Title: MUC19, Mucin-19, Homo sapiens

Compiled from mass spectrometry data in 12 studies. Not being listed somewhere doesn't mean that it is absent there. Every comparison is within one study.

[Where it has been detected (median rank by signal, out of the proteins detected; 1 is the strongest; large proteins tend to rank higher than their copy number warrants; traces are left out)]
- meningioma  no. 1300 of 2100 (1 study)
- skeletal muscle  no. 1700 of 3400 (2 studies, 1000 to 2400)
- RERF-LC-KJ cells  no. 2100 of 3300 (1 study)
- ABC-1 cells  no. 2300 of 3300 (1 study)
- iPSC-derived neurons  no. 3500 of 7400 (2 studies, 3000 to 4000)
- SEM cells  no. 5600 of 8100 (1 study)

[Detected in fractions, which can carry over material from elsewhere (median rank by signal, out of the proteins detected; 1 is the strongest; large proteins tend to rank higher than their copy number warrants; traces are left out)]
- rhabdomyosarcoma cells, membranes  no. 56 of 4500 (1 study)
- red blood cells, membranes  no. 85 of 1100 (1 study)
- angular gyrus, Sarkosyl-soluble fraction  no. 970 of 4000 (1 study)
- IMR-5 cells, plasma membrane  no. 1200 of 4500 (1 study)
- SK-N-AS cells, plasma membrane  no. 1200 of 4400 (1 study)

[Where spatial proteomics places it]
- mitochondrion (UniProt gives secreted)  A549 cells

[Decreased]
- day 7 of neuronal differentiation vs undifferentiated iPSCs — human KOLF2.1J iPSCs differentiated into neurons in culture — 4.6x (n=5)
- day 10 of neuronal differentiation vs undifferentiated iPSCs — human KOLF2.1J iPSCs differentiated into neurons in culture — 7.9x (n=5)
- day 14 of neuronal differentiation vs undifferentiated iPSCs — human KOLF2.1J iPSCs differentiated into neurons in culture — 10x (n=5)
- day 21 of neuronal differentiation vs undifferentiated iPSCs — human KOLF2.1J iPSCs differentiated into neurons in culture — 8.5x (n=5)
- day 28 of neuronal differentiation vs undifferentiated iPSCs — human KOLF2.1J iPSCs differentiated into neurons in culture — 11x (n=5)